Sphingomyelin species in lipid droplets isolated from bovine corpus luteum

Lipid droplets were recovered from cow corpora lutea, the progesterone-secreting structures of the ovary, by flotation of tissue homogenate through a sucrose gradient. Sphingomyelins, sphingosine-based phospholipids usually concentrated in the plasma membrane, were measured in the droplet extracts by targeted LC-MS/MS.

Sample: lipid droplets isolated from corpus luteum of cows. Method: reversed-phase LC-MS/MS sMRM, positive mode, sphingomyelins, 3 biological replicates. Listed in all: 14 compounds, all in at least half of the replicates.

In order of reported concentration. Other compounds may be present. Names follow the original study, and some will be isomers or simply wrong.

SM 18:1;O2/16:0; SM 18:1;O2/23:0; SM 18:1;O2/24:1; SM 18:1;O2/24:0; SM 18:1;O2/18:0; SM 18:1;O2/14:0; SM 18:1;O2/24:2; SM 18:1;O2/16:1; SM 18:0;O2/16:0; SM 18:1;O2/22:1; SM 18:1;O2/18:1; SM 18:0;O2/18:0; SM 18:0;O2/14:0; SM 18:0;O2/18:1.

SM 18:1;O2/16:0 dominates, followed by very-long-chain forms with 23:0, 24:0 and 24:1 acyl groups. Sphingomyelin is typically a plasma-membrane lipid, so some of it may come from membrane fragments carried along in the flotation fraction.